Cavia porcellus STT3B Uncharacterized protein [H0VQR1]

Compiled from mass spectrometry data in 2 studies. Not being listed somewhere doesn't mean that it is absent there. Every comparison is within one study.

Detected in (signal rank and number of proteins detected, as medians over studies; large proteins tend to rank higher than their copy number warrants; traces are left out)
  sclera | rank 920 of 6100 (1 study)
  choroid | rank 1300 of 6700 (1 study)
  retina | rank 1900 of 6600 (1 study)

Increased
  left ventricle free wall of guinea pig hearts; aortic constriction plus isoproterenol heart failure vs sham control: 1.5× (n=4)